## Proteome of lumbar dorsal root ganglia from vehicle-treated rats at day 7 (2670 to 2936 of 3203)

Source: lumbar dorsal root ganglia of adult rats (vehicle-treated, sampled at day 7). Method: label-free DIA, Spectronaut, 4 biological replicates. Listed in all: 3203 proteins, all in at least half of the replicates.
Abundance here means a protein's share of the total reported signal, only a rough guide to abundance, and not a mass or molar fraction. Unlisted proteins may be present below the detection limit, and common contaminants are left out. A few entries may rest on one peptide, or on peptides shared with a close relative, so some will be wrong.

  Banf1 Barrier-to-autointegration factor [42 ppm]
  Cfd Complement factor D [42 ppm]
  Ctnnal1 Catenin (Cadherin associated protein), alpha-like 1 (Predicted) [42 ppm]
  Pls1 Plastin 1 [42 ppm]
  Wasl Actin nucleation-promoting factor WASL [41 ppm]
  Stxbp5 Syntaxin-binding protein 5 [41 ppm]
  Flii FLII, actin-remodeling protein [41 ppm]
  Armcx3 Armadillo repeat-containing X-linked protein 3 [41 ppm]
  Smc1a Structural maintenance of chromosomes protein 1A [41 ppm]
  Clns1a Methylosome subunit pICln [41 ppm]
  Ssu72 RNA polymerase II subunit A C-terminal domain phosphatase SSU72 [41 ppm]
  LOC102546963 Uncharacterized protein [41 ppm]
  Bpnt2 Golgi-resident adenosine 3',5'-bisphosphate 3'-phosphatase [41 ppm]
  Crbn Protein cereblon [41 ppm]
  Gtf2i General transcription factor II-I [41 ppm]
  Abcg3l1 ATP-binding cassette, subfamily G (WHITE), member 3-like 1 [41 ppm]
  Smarca4 SWI/SNF-related matrix-associated actin-dependent regulator of chromatin subfamily A member 4 [41 ppm]
  Jup Junction plakoglobin [41 ppm]
  Ppm1h Protein phosphatase 1H [40 ppm]
  Drg1 Developmentally-regulated GTP-binding protein 1 [40 ppm]
  Tom1 Target of myb1 homolog (Chicken) [40 ppm]
  Vac14 Protein VAC14 homolog [40 ppm]
  Arap1 ArfGAP with RhoGAP domain, ankyrin repeat and PH domain 1 [40 ppm]
  Lcmt1 Leucine carboxyl methyltransferase 1 [40 ppm]
  Cav2 Caveolin-2 [40 ppm]
  Gpr89b G protein-coupled receptor 89B [40 ppm]
  Fntb Protein farnesyltransferase subunit beta [40 ppm]
  Rae1 mRNA export factor [40 ppm]
  Cnn2 Calponin [40 ppm]
  Gak Cyclin-G-associated kinase [40 ppm]
  Usp8 Ubiquitin specific protease 8 (Predicted) [40 ppm]
  Mri1 Methylthioribose-1-phosphate isomerase [40 ppm]
  Rab3gap1 Rab3 GTPase-activating protein catalytic subunit [40 ppm]
  Stx5 Syntaxin-5 [40 ppm]
  Ptges2 Prostaglandin E synthase 2 [40 ppm]
  Dclk2 Serine/threonine-protein kinase DCLK2 [40 ppm]
  Kdsr 3-ketodihydrosphingosine reductase [40 ppm]
  Cxadr Coxsackievirus and adenovirus receptor homolog [40 ppm]
  Rbbp7 Histone-binding protein RBBP7 [40 ppm]
  Tnks1bp1 Tankyrase 1-binding protein 1 [40 ppm]
  Olfml1 Olfactomedin-like protein 1 [39 ppm]
  Clec2l C-type lectin domain family 2 member L [39 ppm]
  Ngly1 Peptide-N(4)-(N-acetyl-beta-glucosaminyl)asparagine amidase [39 ppm]
  Ppp6r3 Protein phosphatase 6, regulatory subunit 3 [39 ppm]
  U2af1 RCG60540, isoform CRA_a [39 ppm]
  Wdfy1 WD repeat and FYVE domain-containing 1 [39 ppm]
  Afdn Afadin [39 ppm]
  Rogdi Protein rogdi homolog [39 ppm]
  Atp2c1 Calcium-transporting ATPase type 2C member 1 [39 ppm]
  Gns N-acetylglucosamine-6-sulfatase [39 ppm]
  Mrps22 Mitochondrial ribosomal protein S22 [39 ppm]
  Ddx21 Nucleolar RNA helicase 2 [39 ppm]
  Smc3 Structural maintenance of chromosomes protein [39 ppm]
  Actl6a Actin-like 6A [39 ppm]
  Carhsp1 Calcium-regulated heat stable protein 1 [39 ppm]
  Sdf2 Stromal cell derived factor 2 (Predicted), isoform CRA_b [39 ppm]
  Cryzl1 Crystallin zeta-like 1 [39 ppm]
  Rptor Regulatory-associated protein of MTOR, complex 1 [39 ppm]
  Apoa4 Apolipoprotein A-IV [39 ppm]
  Stau1 Staufen double-stranded RNA-binding protein 1 [39 ppm]
  Rnf123 E3 ubiquitin-protein ligase RNF123 [39 ppm]
  Arfgef1 Brefeldin A-inhibited guanine nucleotide-exchange protein 1 [39 ppm]
  Exog Endonuclease G-like 1 (Predicted), isoform CRA_d [39 ppm]
  Cntn2 Contactin-2 [39 ppm]
  Hectd4 HECT domain E3 ubiquitin protein ligase 4 [39 ppm]
  Lima1 LIM domain and actin-binding protein 1 [39 ppm]
  Gstz1 Maleylacetoacetate isomerase [39 ppm]
  Numbl Numb-like protein [39 ppm]
  Crot Peroxisomal carnitine O-octanoyltransferase [39 ppm]
  Nisch Nischarin [38 ppm]
  Plekha7 Pleckstrin homology domain-containing A7 [38 ppm]
  Myadm Myeloid-associated differentiation marker [38 ppm]
  Pnpla6 Patatin-like phospholipase domain-containing 6 [38 ppm]
  Gab1 GRB2-associated-binding protein 1 [38 ppm]
  C4bpa C4b-binding protein alpha chain [38 ppm]
  Igbp1 Immunoglobulin-binding protein 1 [38 ppm]
  Egfr Receptor protein-tyrosine kinase [38 ppm]
  Ttc5 Tetratricopeptide repeat protein 5 [38 ppm]
  Yme1l1 ATP-dependent zinc metalloprotease YME1L1 [38 ppm]
  Msto1 Misato homolog 1 (Drosophila) (Predicted), isoform CRA_a [38 ppm]
  Cog5 Component of oligomeric golgi complex 5 [38 ppm]
  Ivns1abp Influenza virus NS1A binding protein (Predicted), isoform CRA_b [38 ppm]
  Gclc Glutamate--cysteine ligase catalytic subunit [38 ppm]
  Rusf1 RUS family member 1 [38 ppm]
  Rpa1 Replication protein A subunit [38 ppm]
  Cd2ap CD2-associated protein [38 ppm]
  Dgkh Diacylglycerol kinase [38 ppm]
  Plod1 Procollagen-lysine,2-oxoglutarate 5-dioxygenase 1 [38 ppm]
  Gfpt1 Glutamine--fructose-6-phosphate aminotransferase [isomerizing] 1 [38 ppm]
  Tcerg1 Tcerg1 protein [38 ppm]
  Myo6 Myosin VI [37 ppm]
  Tbcc Tubulin folding cofactor C [37 ppm]
  Gp1ba Glycoprotein Ib platelet subunit alpha [37 ppm]
  Zfpl1 RCG47159, isoform CRA_a [37 ppm]
  Trim25 Tripartite motif-containing 25 [37 ppm]
  Arfgap2 ADP-ribosylation factor GTPase-activating protein 2 [37 ppm]
  Cpeb2 Cytoplasmic polyadenylation element binding protein 2 [37 ppm]
  Babam2 BRISC and BRCA1-A complex member 2 [37 ppm]
  Sf3b4 Splicing factor 3B subunit 4 [37 ppm]
  Sfrp5 Secreted frizzled-related protein 5 [37 ppm]
  Smarcc2 SWI/SNF-related, matrix-associated, actin-dependent regulator of chromatin, subfamily c, member 2 [37 ppm]
  Rai14 Ankycorbin [37 ppm]
  Dysf Dysferlin [37 ppm]
  Hs2st1 Heparan sulfate 2-O-sulfotransferase 1 [37 ppm]
  Fermt3 Fermitin family member 3 [37 ppm]
  Celf1 CUGBP Elav-like family member 1 [36 ppm]
  Azgp1 Zinc-alpha-2-glycoprotein [36 ppm]
  LOC102556337 Mitochondrial fission factor [36 ppm]
  Nfu1 Histone cell cycle regulation defective interacting protein 5 (Predicted), isoform CRA_a [36 ppm]
  Plxdc2 Plexin domain containing 2 (Predicted) [36 ppm]
  Pigk GPI-anchor transamidase [36 ppm]
  Bles03 UPF0696 protein C11orf68 homolog [36 ppm]
  Rcc1 LOC682908 protein [36 ppm]
  Oxsm 3-oxoacyl-[acyl-carrier-protein] synthase, mitochondrial [36 ppm]
  Pip5k1c Phosphatidylinositol 4-phosphate 5-kinase type-1 gamma [36 ppm]
  Inpp5f Inositol polyphosphate-5-phosphatase F [36 ppm]
  Etl4 Enhancer trap locus 4 [36 ppm]
  Ttc39b Tetratricopeptide repeat protein 39B [36 ppm]
  Exoc1 Exocyst complex component 1 [36 ppm]
  Eif2b1 Translation initiation factor eIF2B subunit alpha [36 ppm]
  Dpp6 A-type potassium channel modulatory protein DPP6 [36 ppm]
  Rbbp9 Serine hydrolase RBBP9 [36 ppm]
  Use1 Unconventional SNARE in the ER 1 [36 ppm]
  Rasa3 Ras GTPase-activating protein 3 [36 ppm]
  Csrp2 Cysteine and glycine-rich protein 2 [36 ppm]
  Cacna2d1 Voltage-dependent calcium channel subunit alpha-2/delta-1 [36 ppm]
  Iqsec1 IQ motif and SEC7 domain-containing protein 1 [36 ppm]
  Rab3gap2 Rab3 GTPase-activating protein non-catalytic subunit [36 ppm]
  Gls2 Glutaminase liver isoform, mitochondrial [36 ppm]
  Ace2 Angiotensin-converting enzyme 2 [36 ppm]
  Cc2d1b Coiled-coil and C2 domain-containing protein 1B [36 ppm]
  Cdipt CDP-diacylglycerol--inositol 3-phosphatidyltransferase [36 ppm]
  Isoc2b Isochorismatase domain containing 2b [36 ppm]
  Skiv2l Ski2-like RNA helicase [36 ppm]
  Washc5 WASH complex subunit 5 [36 ppm]
  Osbpl1a Oxysterol-binding protein-related protein 1 [36 ppm]
  Eif1ax Eukaryotic translation initiation factor 1A, X-linked [36 ppm]
  Birc6 Baculoviral IAP repeat-containing 6 [36 ppm]
  Aktip AKT-interacting protein [36 ppm]
  Nudt2 Bis(5'-nucleosyl)-tetraphosphatase [asymmetrical] [35 ppm]
  Atp9a Phospholipid-transporting ATPase [35 ppm]
  Mrps23 Mitochondrial ribosomal protein S23 [35 ppm]
  Gnaz Guanine nucleotide-binding protein G(z) subunit alpha [35 ppm]
  Atp6v1f V-type proton ATPase subunit F [35 ppm]
  Prkab2 5'-AMP-activated protein kinase subunit beta-2 [35 ppm]
  Cdk5rap3 CDK5 regulatory subunit-associated protein 3 [35 ppm]
  Ugdh UDP-glucose 6-dehydrogenase [35 ppm]
  Mrpl41 Large ribosomal subunit protein mL41 [35 ppm]
  Armc1 Armadillo repeat-containing protein 1 [35 ppm]
  Tdrkh RCG51933, isoform CRA_a [35 ppm]
  Rundc3a RUN domain-containing 3A [35 ppm]
  Zwint Outer kinetochore KNL1 complex subunit ZWINT [35 ppm]
  Golt1b Golgi transport 1B [35 ppm]
  Tap1 Antigen peptide transporter 1 [35 ppm]
  Mia3 Uncharacterized protein [35 ppm]
  Txlna Taxilin alpha [35 ppm]
  Crlf3 Cytokine receptor-like factor 3 [35 ppm]
  Rab23 RAB23, member RAS oncogene family [35 ppm]
  Cpox Oxygen-dependent coproporphyrinogen-III oxidase, mitochondrial [35 ppm]
  Cisd3 CDGSH iron sulfur domain 3 [35 ppm]
  Cpa3 Mast cell carboxypeptidase A [35 ppm]
  Dmxl2 Dmx-like 2 [35 ppm]
  Rasa1 Ras GTPase-activating protein 1 [35 ppm]
  Lzic Protein LZIC [35 ppm]
  Scaper S-phase cyclin A-associated protein in the ER [34 ppm]
  Mtmr7 Myotubularin-related protein 7 [34 ppm]
  Brcc3 Lys-63-specific deubiquitinase BRCC36 [34 ppm]
  Sf3a2 Splicing factor 3A subunit 2 [34 ppm]
  Tmem189 Transmembrane protein 189 [34 ppm]
  Npepl1 Aminopeptidase-like 1 [34 ppm]
  Ptpmt1 Phosphatidylglycerophosphatase and protein-tyrosine phosphatase 1 [34 ppm]
  Sephs1 Selenophosphate synthetase 1 [34 ppm]
  Plxnb2 Plexin B2 [34 ppm]
  Lgalsl Galectin [34 ppm]
  Mrps9 Mitochondrial ribosomal protein S9 [34 ppm]
  Anks1a Ankyrin repeat and sterile alpha motif domain-containing 1A [34 ppm]
  Nudcd2 NudC domain-containing protein 2 [34 ppm]
  Acsf3 Acyl-CoA synthetase family member 3 [34 ppm]
  Rab12 Ras-related protein Rab-12 [34 ppm]
  Dhrs7b Dehydrogenase/reductase SDR family member 7B [34 ppm]
  Mrps21 Mitochondrial ribosomal protein S21 [33 ppm]
  Cdh2 Cadherin-2 [33 ppm]
  Lgals8 Galectin-8 [33 ppm]
  Entpd1 Ectonucleoside triphosphate diphosphohydrolase 1 [33 ppm]
  FAM120C Uncharacterized protein [33 ppm]
  Mvb12b Multivesicular body subunit 12B [33 ppm]
  A0A0G2K3L5 Ig-like domain-containing protein [33 ppm]
  Vezt Vezatin [33 ppm]
  Naa25 N-alpha-acetyltransferase 25, NatB auxiliary subunit [33 ppm]
  Maged2 MAGE family member D2 [33 ppm]
  Rlc-a Myosin regulatory light chain RLC-A [33 ppm]
  Nolc1 Nucleolar and coiled-body phosphoprotein 1 [33 ppm]
  Enpep Glutamyl aminopeptidase [33 ppm]
  Cd36 Platelet glycoprotein 4 [33 ppm]
  Golim4 Golgi integral membrane protein 4 [33 ppm]
  Ddx42 DEAD (Asp-Glu-Ala-Asp) box polypeptide 42 (Predicted) [33 ppm]
  Lmo7 LIM domain 7 [33 ppm]
  Rps6ka3 Ribosomal protein S6 kinase [33 ppm]
  Pcna Proliferating cell nuclear antigen [33 ppm]
  Lipa Lysosomal acid lipase/cholesteryl ester hydrolase [32 ppm]
  Sult1a1 Sulfotransferase 1A1 [32 ppm]
  Syt2 Synaptotagmin-2 [32 ppm]
  Phactr2 Phosphatase and actin regulator 2 [32 ppm]
  Fam49a Family with sequence similarity 49, member A [32 ppm]
  Snx4 Sorting nexin 4 [32 ppm]
  Slc4a4 Electrogenic sodium bicarbonate cotransporter 1 [32 ppm]
  Selenom Selenoprotein M [32 ppm]
  LOC100910506 Peripheral plasma membrane protein CASK-like [32 ppm]
  Khk Ketohexokinase [32 ppm]
  Eif2ak2 Interferon-induced, double-stranded RNA-activated protein kinase [32 ppm]
  Arsa Arylsulfatase A [32 ppm]
  Fdx1 Adrenodoxin, mitochondrial [32 ppm]
  Prmt5 Protein arginine N-methyltransferase 5 [32 ppm]
  Stk10 Serine/threonine-protein kinase 10 [32 ppm]
  Pak1 Serine/threonine-protein kinase PAK 1 [32 ppm]
  Pbxip1 Pre-B-cell leukemia transcription factor-interacting protein 1 [32 ppm]
  Caprin2 Uncharacterized protein [32 ppm]
  Mrpl49 Large ribosomal subunit protein mL49 [32 ppm]
  Lvrn Aminopeptidase [32 ppm]
  Scamp2 Secretory carrier-associated membrane protein [32 ppm]
  Stx8 Syntaxin-8 [32 ppm]
  Zfp512 Zinc finger protein 512 [32 ppm]
  Sars2 Seryl-tRNA synthetase 2 (Predicted) [32 ppm]
  Acot11 Acyl-CoA thioesterase 11 [32 ppm]
  Rmdn3 Regulator of microtubule dynamics protein 3 [32 ppm]
  Slc25a25 Mitochondrial adenyl nucleotide antiporter SLC25A25 [32 ppm]
  Rap2b Ras-related protein Rap-2b [32 ppm]
  Galnt2 Polypeptide N-acetylgalactosaminyltransferase [32 ppm]
  Ncs1 Neuronal calcium sensor 1 [32 ppm]
  Trnt1 tRNA nucleotidyl transferase 1 [31 ppm]
  Exoc6b Exocyst complex component [31 ppm]
  Pja2 E3 ubiquitin-protein ligase Praja-2 [31 ppm]
  Gnpat Dihydroxyacetone phosphate acyltransferase [31 ppm]
  Ipo7 Importin 7 [31 ppm]
  Usp47 Ubiquitin-specific peptidase 47 [31 ppm]
  Gbp2 Guanylate-binding protein 2 [31 ppm]
  Sart3 Spliceosome-associated factor 3, U4/U6 recycling protein [31 ppm]
  Osbpl8 Oxysterol-binding protein [31 ppm]
  Triobp TRIO and F-actin-binding protein [31 ppm]
  Mre11 Double-strand break repair protein MRE11 [31 ppm]
  C8b Complement component C8 beta chain [31 ppm]
  Ubxn6 UBX domain protein 6 [31 ppm]
  Acsl4 Long-chain-fatty-acid--CoA ligase 4 [31 ppm]
  Rraga Ras-related GTP-binding protein A [31 ppm]
  Tes Testin [31 ppm]
  Fkbp5 Peptidylprolyl isomerase [31 ppm]
  Uba3 NEDD8-activating enzyme E1 catalytic subunit [31 ppm]
  F7FA68 Uncharacterized protein [31 ppm]
  Mme Neprilysin [31 ppm]
  Rpia Ribose 5-phosphate isomerase A [31 ppm]
  Sat2 Spermidine/spermine N1-acetyl transferase 2 (Predicted), isoform CRA_a [31 ppm]
  Parvb Parvin, beta [31 ppm]
  Adam22 ADAM metallopeptidase domain 22 [31 ppm]
  Letmd1 LETM1 domain-containing 1 [30 ppm]
  Cog6 Conserved oligomeric Golgi complex subunit 6 [30 ppm]
  Itga2b Integrin subunit alpha 2b [30 ppm]
  Crym Ketimine reductase mu-crystallin [30 ppm]
  Cul4a Cullin 4A [30 ppm]
  Ctnnbl1 Beta-catenin-like protein 1 [30 ppm]
  Rab6b RAB6B, member RAS oncogene family [30 ppm]
  Mybbp1a Myb-binding protein 1A [30 ppm]
  Eif5b Eukaryotic translation initiation factor 5B [30 ppm]
  Mia2 MIA SH3 domain ER export factor 2 [30 ppm]
  Scfd2 Sec1 family domain-containing 2 [30 ppm]
  Trpv2 Transient receptor potential cation channel subfamily V member 2 [30 ppm]
  Ntmt1 N-terminal Xaa-Pro-Lys N-methyltransferase 1 [30 ppm]
  Synpo2 Synaptopodin-2 [30 ppm]